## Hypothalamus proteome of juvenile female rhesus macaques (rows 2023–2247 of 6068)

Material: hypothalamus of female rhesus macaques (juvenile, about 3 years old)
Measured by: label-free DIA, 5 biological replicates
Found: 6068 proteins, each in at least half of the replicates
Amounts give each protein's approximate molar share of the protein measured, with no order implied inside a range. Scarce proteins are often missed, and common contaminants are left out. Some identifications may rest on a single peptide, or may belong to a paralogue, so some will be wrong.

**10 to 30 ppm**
A0A1D5Q0D8; A0A1D5Q1D2; A0A1D5Q2D7; A0A1D5Q2L0; A0A1D5Q3R9; A0A1D5Q656; A0A1D5Q6N8; A0A1D5Q7E8; A0A1D5Q826; A0A1D5QBE0; A0A1D5QEF1; A0A1D5QHP7; A0A1D5QIH7; A0A1D5QIK6; A0A1D5QKU8; A0A1D5QPG0; A0A1D5QR26; A0A1D5QTR5; A0A1D5QUS2; A0A1D5R054; A0A1D5R3Z1; A0A1D5R436; A0A1D5R4B0; A0A1D5R551.
A0A1D5R6H8; A0A1D5R901; A0A1D5RDD4; A0A1D5RFU5; A0A1D5RJ46; A0A1D5RJS8; ACOT4 (palmitoyl-CoA hydrolase); ACSS1 (Acetyl-coenzyme A synthetase); ADA (Adenosine deaminase); ADCY5 (Adenylate cyclase type 5); ADGRL1 (Adhesion G protein-coupled receptor L1); AFDN (Afadin); AGAP2 (Arf-GAP with GTPase, ANK repeat and PH domain-containing protein 2); AGRN (Agrin); AIMP2 (Aminoacyl tRNA synthase complex-interacting multifunctional protein 2); ANKFY1 (Rabankyrin-5); APOA2 (Apolipoprotein A-II); APP (Amyloid-beta A4 protein); ARHGDIB (Rho GDP dissociation inhibitor beta); ATG3 (Ubiquitin-like-conjugating enzyme ATG3); ATG7 (Ubiquitin-like modifier-activating enzyme ATG7); BOLA1 (BolA-like protein 1); BRSK1 (BR serine/threonine kinase 1); C19orf10 (UPF0556 protein C19orf10).
CA1 (Carbonic anhydrase); CA14 (carbonic anhydrase); CAMK1D (calcium/calmodulin-dependent protein kinase); CCDC6 (Coiled-coil domain containing 6); CENPVL3 (Centromere protein V like 3); CHORDC1 (Cysteine and histidine-rich domain-containing protein 1); CIAPIN1 (Anamorsin); CLIC1 (Chloride intracellular channel protein); CTNND1 (Catenin delta 1); CUL1 (Cullin-1); CYB5A (Cytochrome b5); DHDH (Trans-1,2-dihydrobenzene-1,2-diol dehydrogenase); DIP2A (Disco interacting A); DPP10 (Dipeptidyl peptidase like 10); DPP6 (A-type potassium channel modulatory protein DPP6); DST (Dystonin); ECHDC1 (Ethylmalonyl-CoA decarboxylase); EEA1 (Early endosome antigen 1); EEF1AKMT4 (EEF1AKMT4-ECE2 readthrough transcript protein); EGK_00164 (palmitoyl-CoA hydrolase); EGK_00434 (Sodium/hydrogen exchanger); EGK_01830 (Complement factor H); EGK_01867 (Laminin subunit gamma-1); EGK_02589 (Ig-like domain-containing protein).
EGK_04526 (PDZ GRASP-type domain-containing protein); EGK_05753 (CLIP-associating protein 1); EGK_05904 (Large ribosomal subunit protein bL21m); EGK_06964 (Probable ATP-dependent RNA helicase DDX6); EGK_07760 (Frataxin, mitochondrial); EGK_08824 (Phosphoinositide phospholipase C); EGK_09125 (non-specific serine/threonine protein kinase); EGK_11064 (Synaptotagmin-5); EGK_11165 (SCAN box domain-containing protein); EGK_12750 (T-cell immunomodulatory protein); EGK_12814 (Copine-2); EGK_14008 (Mitochondrial-processing peptidase subunit beta); EGK_18478 (Chromogranin-A); EIF3A (Eukaryotic translation initiation factor 3 subunit A); ELFN2 (Extracellular leucine rich repeat and fibronectin type III domain containing 2); EPHX2 (Bifunctional epoxide hydrolase 2); F6QKE9; F6QL03; F6VNP2; F6W0F3 (Large ribosomal subunit protein eL34); F6WIP3; F6ZGX8; F7D0N2; F7DGV0.
F7DMD8; F7DZE2; F7GJF0; F7H5B5; F7HGY1 (Family with sequence similarity 120 member A opposite strand); FAF1 (Fas associated factor 1); FAH (Fumarylacetoacetase); FAM127A (Family with sequence similarity 127, member A); FERMT2 (Fermitin family homolog 2 isoform 2); FGF12 (Fibroblast growth factor); FYN (Tyrosine-protein kinase); GABRA1 (Gamma-aminobutyric acid receptor subunit alpha-1); GMPPB (Mannose-1-phosphate guanylyltransferase catalytic subunit beta); GNG5 (Guanine nucleotide-binding protein subunit gamma); GNPAT (Dihydroxyacetone phosphate acyltransferase); GNPDA1 (Glucosamine-6-phosphate isomerase); GRSF1 (G-rich sequence factor 1); GUCY1B1 (Guanylate cyclase soluble subunit beta-1); H9FSK7; H9FXU6; HBQ1 (Hemoglobin subunit theta 1); HIF1AN (Hypoxia-inducible factor 1-alpha inhibitor); HNRNPF (Heterogeneous nuclear ribonucleoprotein F); HSD17B11 (Estradiol 17-beta-dehydrogenase 11).
HYCC2 (Hyccin PI4KA lipid kinase complex subunit 2); I2CUM6; IGSF21 (Immunoglobulin superfamily member 21); INPP4A (Inositol polyphosphate-4-phosphatase type I A); ITGB1 (Integrin beta); KIF3A (Kinesin-like protein); LINGO1 (Leucine rich repeat and Ig domain containing 1); LMNB1 (Lamin B1); LOC715687 (Phosphoserine phosphatase); LOC716188 (Nipsnap homolog 3B); LRRK1 (Leucine-rich repeat serine/threonine-protein kinase 1); LXN (Latexin); MPDU1 (Mannose-P-dolichol utilization defect 1 protein); MRAS (Muscle RAS onco homolog); MRPL45 (Large ribosomal subunit protein mL45); MTAP (S-methyl-5'-thioadenosine phosphorylase); MTCH1 (Mitochondrial carrier homolog 1); MTCL3 (MTCL family member 3); MTFR1L (Mitochondrial fission regulator); MTX3 (Metaxin); MYEF2 (Myelin expression factor 2); NCS1 (Neuronal calcium sensor 1); NDUFA1 (NADH dehydrogenase [ubiquinone] 1 alpha subcomplex subunit 1); NENF (Neudesin).
NIF3L1 (NIF3-like protein 1); NOVA1 (NOVA alternative splicing regulator 1); NPLOC4 (Nuclear protein localization protein 4 homolog); NUDT2 (Bis(5'-nucleosyl)-tetraphosphatase [asymmetrical]); NUDT5 (ADP-sugar pyrophosphatase); OPA3 (Optic atrophy 3 protein isoform b); OSBPL2 (Oxysterol-binding protein); OSGEP (N(6)-L-threonylcarbamoyladenine synthase); PABPC4 (Polyadenylate-binding protein); PARP1 (Poly [ADP-ribose] polymerase); PDE12 (2',5'-phosphodiesterase 12); PDE6D (Retinal rod rhodopsin-sensitive cGMP 3',5'-cyclic phosphodiesterase subunit delta); PDLIM5 (PDZ and LIM domain 5); PENK (Proenkephalin-A); PHKB (Phosphorylase b kinase regulatory subunit); PIPOX (Peroxisomal sarcosine oxidase); PLAA (Phospholipase A-2-activating protein); PNMA1 (PNMA family member 1); PNMA6F (PNMA family member 6F); PPIE (Peptidyl-prolyl cis-trans isomerase E); PPM1F (Protein phosphatase 1F); PRDX4 (thioredoxin-dependent peroxiredoxin); PRUNE2 (Protein prune homolog 2); PSIP1 (PC4 and SFRS1-interacting protein).
PSMD12 (26S proteasome non-ATPase regulatory subunit 12); PSMD13 (26S proteasome non-ATPase regulatory subunit 13); PTPN23 (Tyrosine-protein phosphatase non-receptor type 23); PTS (6-pyruvoyl tetrahydrobiopterin synthase); QARS1 (Glutamine--tRNA ligase); RAB31 (RAB31, member RAS onco family); RAC3 (small monomeric GTPase); RANGAP1 (Ran GTPase-activating protein 1); RBP1 (Retinol binding protein 1); REEP1 (Receptor expression-enhancing protein); REEP2 (Receptor expression-enhancing protein); RPL35 (Large ribosomal subunit protein uL29); RPN2 (Dolichyl-diphosphooligosaccharide--protein glycosyltransferase subunit 2); RPS6KA2 (Ribosomal protein S6 kinase); RRAS2 (RAS related 2); RUVBL2 (RuvB-like helicase); SAFB (Scaffold attachment factor B1 isoform 3); SBDS (Ribosome maturation protein SBDS); SEC23B (Protein transport protein SEC23); SEC24C (SEC24 homolog C, COPII coat complex component); SF3B1 (Splicing factor 3B subunit 1); SGSM1 (Small G protein signaling modulator 1); SH3KBP1 (SH3 domain-containing kinase-binding protein 1); SLC16A1 (Monocarboxylate transporter 1).
SLC25A13 (Electrogenic aspartate/glutamate antiporter SLC25A13, mitochondrial); SLC25A25 (Solute carrier family 25 member 25); SLC38A3 (Sodium-coupled neutral amino acid transporter 3); SLC7A11 (Cystine/glutamate transporter); SMAP1 (Succinate dehydrogenase complex assembly factor 4); SNRPB (Small nuclear ribonucleoprotein-associated protein); SNX5 (Sorting nexin 5); SOD3 (Superoxide dismutase [Cu-Zn]); SPTAN1 (Spectrin alpha chain, non-erythrocytic 1); SRPRB (Signal recognition particle receptor subunit beta); SSB (La ribonucleoprotein); STAM (Signal transducing adapter molecule 1); STMN3 (Stathmin); SUB1 (Activated RNA polymerase II transcriptional coactivator p15); TMED9 (Transmembrane emp24 domain-containing protein 9); TMEM97 (Transmembrane protein 97); TMT1A (Thiol methyltransferase 1A); TMX1 (Thioredoxin-related transmembrane protein 1); TRIP10 (Thyroid hormone receptor interactor 10); TRIP4 (Activating signal cointegrator 1); TROVE2 (RNA-binding protein RO60); U2AF2 (Splicing factor U2AF subunit); UBA3 (NEDD8-activating enzyme E1 catalytic subunit); UBE2D4 (E2 ubiquitin-conjugating enzyme).
UBR4 (Ubiquitin protein ligase E3 component n-recognin 4); UFL1 (E3 UFM1-protein ligase 1); USP11 (ubiquitinyl hydrolase 1); USP7 (Ubiquitin carboxyl-terminal hydrolase 7); VPS51 (Vacuolar protein sorting-associated protein 51 homolog); WIPF2 (WAS/WASL-interacting protein family member 2); WNK1 (non-specific serine/threonine protein kinase); ZADH2 (15-oxoprostaglandin 13-reductase); ZSCAN18 (Zinc finger and SCAN domain containing 18).